yhcW (Putative phosphatase YhcW), Bacillus subtilis [P54607]

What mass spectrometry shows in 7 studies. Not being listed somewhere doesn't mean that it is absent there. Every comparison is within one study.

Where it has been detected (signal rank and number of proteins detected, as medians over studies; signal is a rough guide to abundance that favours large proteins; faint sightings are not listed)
- spores and germinating cells — #460 of 1500 (1 study)
- pellicle biofilm — #960 of 2500 (1 study)
- cultured cells — #840 of 1800 (4 studies, 690 to 1100)

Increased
- Bacillus subtilis PY79 wild-type cells | 3% ethanol (60 min) vs untreated | 3.7-fold (n=3)
- Bacillus subtilis PY79 cells with clean deletion of rsbRA-rsbS and all other stressosome components | 3% ethanol (60 min) vs untreated, in stressosome deletion strain | 3.4-fold (n=3)
- Bacillus subtilis PY79 cells with stop codons in rsbRA and rsbS and deletion of other stressosome components | 3% ethanol (60 min) vs untreated, in rsbRA/rsbS stop-codon strain | 2.6-fold (n=3)
- Bacillus subtilis cultures grown in LB medium at 37 °C | 30 min at 54 °C vs before heat shock, ymcA deletion | 2.8-fold (n=3)
- Bacillus subtilis cultures grown in LB medium at 37 °C | 60 min at 54 °C vs before heat shock, ymcA deletion | 2.6-fold (n=3)
- Bacillus subtilis 168 cells grown in LB | transition phase vs late exponential phase, (p)ppGpp0 mutant | 1.5-fold (n=4)

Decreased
- cytosolic fraction of Bacillus subtilis 168 carrying pRAG3::isaA grown in LB medium | subtilin-induced IsaA production (2 h) vs non-induced | quantified only in non-induced (n=3)
- Bacillus subtilis 168 cells grown in LB | ymcA deletion vs (p)ppGpp0 parent, late exponential phase | 1.7-fold (n=4)
- pellicle biofilm of Bacillus subtilis NCIB 3610 | 20 h vs 8 h of biofilm growth | 1.6-fold (n=3)
- pellicle biofilm of Bacillus subtilis NCIB 3610 | 32 h vs 8 h of biofilm growth | 1.5-fold (n=3)